LOC100341006 (60S ribosomal protein L7a), Oryctolagus cuniculus [G1TH09]

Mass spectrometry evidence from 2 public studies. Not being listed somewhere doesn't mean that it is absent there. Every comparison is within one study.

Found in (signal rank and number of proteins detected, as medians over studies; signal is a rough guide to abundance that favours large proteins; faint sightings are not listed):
- liver (Oryctolagus cuniculus with Rabbit haemorrhagic disease virus); no. 120 of 1200 (1 study)
- liver; no. 250 of 1100 (1 study)
- heart left ventricle; no. 2500 of 4300 (1 study)